Rattus norvegicus Apolipoprotein A-II (Apoa2)

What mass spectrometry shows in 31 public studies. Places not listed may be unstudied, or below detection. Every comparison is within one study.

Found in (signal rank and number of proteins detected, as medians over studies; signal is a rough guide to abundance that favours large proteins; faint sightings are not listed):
  blood serum — #44 of 660 (2 studies, 11 to 76)
  blood — #150 of 1400 (1 study)
  blood plasma — #83 of 230 (3 studies, 31 to 150)
  lung — #520 of 5100 (3 studies, 500 to 3700)
  right atrium — #640 of 5700 (1 study)
  left atrium — #810 of 5600 (1 study)
  cerebrospinal fluid — #380 of 990 (1 study)
  right ventricle — #910 of 5300 (1 study)
  left ventricle — #1000 of 5400 (1 study)
  kidney — #900 of 4000 (6 studies, 670 to 3300)
  spleen — #730 of 2600 (1 study)
  liver — #760 of 2800 (9 studies, middle half 590 to 1600)
  heart — #1000 of 4400 (5 studies, 280 to 2900)
  kidney tubules — #1200 of 5900 (1 study)
  bronchoalveolar lavage fluid — #690 of 1100 (1 study)
  muscle — #960 of 1400 (1 study)
  testis — #1500 of 3000 (4 studies, 820 to 3100)
  brain — #1400 of 2800 (2 studies, 920 to 1900)
  skeletal muscle — #1400 of 2600 (2 studies, 850 to 2000)
  heart left ventricle — #1800 of 3400 (1 study)
  spinal cord — #2900 of 5100 (2 studies, 1400 to 4500)
  glomerulus — #4000 of 6200 (1 study)

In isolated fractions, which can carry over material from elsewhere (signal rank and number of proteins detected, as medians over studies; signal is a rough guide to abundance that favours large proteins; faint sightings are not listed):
  primary hepatocytes, culture medium — #140 of 720 (1 study)
  liver, microsomes — #1100 of 5400 (1 study)

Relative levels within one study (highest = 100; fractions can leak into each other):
  heart 100, liver 47, lung 37, kidney 27, down to brain 5
  lung 100, kidney 38, skeletal muscle 17, testis 10

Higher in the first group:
  left ventricular myocardium of adult male Sprague-Dawley rats; 4 h after 13.5 min ischemia-reperfusion vs early time point, without preconditioning: 1.8× (n=8)
  ventricular heart tissue of 3-week-old rats; Rbm20 knockout vs wild type: 2.7× (n=8)
  liver of adult male Sprague-Dawley rats fed a standard diet; high-dose disulfiram vs control diet: 1.8× (n=8)
  liver of rats; ZSF1 obese HFpEF vs WKY control: 3.3× (n=5)
  lung tissue of rats; 3 h after oleic acid vs before treatment: 12× (n=3)
  lung tissue of rats; 6 h after oleic acid vs before treatment: 6.2× (n=3)
  T10 spinal cord tissue of adult female rats; spinal cord injury vs sham-operated control: 5× (n=3)

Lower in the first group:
  blood serum of adult rats; Walker 256 tumour-bearing vs healthy control, both sedentary: 2.5× (n=5)
  blood serum of adult rats; trained Walker 256 tumour-bearing vs healthy sedentary control: 3× (n=5)

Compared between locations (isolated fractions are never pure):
  Rattus norvegicus; brain vs liver: 5.1× lower (n=3)
  femoral bone tissue of rats; defect callus with scaffold vs contralateral bone, diabetic rats, 21 days: 1.8× higher (n=4)
  Rattus norvegicus; tubules vs glomeruli, after ex vivo perifusion: 13× higher (n=3)
  Rattus norvegicus; liver vs brain: 9.5× higher (n=8, technical repeats)
  Rattus norvegicus; lung vs kidney: 2.5× higher (n=4)
  Rattus norvegicus; skeletal muscle vs liver, both fresh frozen: 6.6× lower (n=4)
  Rattus norvegicus; skeletal muscle vs heart: 5.5× lower (n=8, technical repeats)
  Rattus norvegicus; leg muscle vs kidney: 2× lower (n=4)
  Rattus norvegicus; testis vs liver, both fresh frozen: 3.9× lower (n=4)
  Rattus norvegicus; testis vs kidney: 3.8× lower (n=4)
  Rattus norvegicus; testis vs liver: 2.7× lower (n=3)